== Danio rerio amy2al2, Alpha-amylase [F1QTT5] ==

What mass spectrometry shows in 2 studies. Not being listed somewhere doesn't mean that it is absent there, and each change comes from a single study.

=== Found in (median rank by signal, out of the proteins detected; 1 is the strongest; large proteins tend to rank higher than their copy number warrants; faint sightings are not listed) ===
• gastrointestinal tract: no. 30 of 1700 (1 study)

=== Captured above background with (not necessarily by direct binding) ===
• BONCAT (DBCO-agarose click) pull-downs from whole zebrafish larvae | AHA-labeled (4 mM, 48 h) vs unlabeled control | quantified only in AHA 48 h (n=3)
• BONCAT (DBCO-agarose click) pull-downs from whole zebrafish larvae | AHA-labeled (12 h, day) vs unlabeled control | quantified only in AHA day (n=3)
• BONCAT (DBCO-agarose click) pull-downs from whole zebrafish larvae | AHA-labeled (12 h, night) vs unlabeled control | quantified only in AHA night (n=3)